## FLBR (Leghemoglobin reductase) in Glycine max

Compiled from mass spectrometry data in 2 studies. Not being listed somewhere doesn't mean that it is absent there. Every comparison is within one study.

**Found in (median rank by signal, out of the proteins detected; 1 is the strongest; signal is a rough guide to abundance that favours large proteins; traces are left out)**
leaf (Glycine max with Tetranychus urticae) [rank 530 of 840 (1 study)]
leaf [rank 1500 of 4000 (2 studies, 280 to 2700)]

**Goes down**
Tetranychus urticae infestation (21 days) vs not infested [leaves of soybean plants (Glycine max)]: 2x (n=3)